Title: cryba1l2 (BetaA1c-crystallin), Danio rerio

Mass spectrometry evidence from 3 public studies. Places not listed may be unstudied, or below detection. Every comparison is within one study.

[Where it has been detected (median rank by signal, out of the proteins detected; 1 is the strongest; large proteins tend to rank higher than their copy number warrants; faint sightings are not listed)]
eye — rank 38 of 1700 (2 studies, 35 to 41)

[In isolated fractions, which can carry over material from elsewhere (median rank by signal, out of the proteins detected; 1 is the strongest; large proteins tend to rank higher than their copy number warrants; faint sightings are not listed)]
lens, cortex — rank 29 of 1600 (1 study)
lens, nucleus — rank 33 of 1500 (1 study)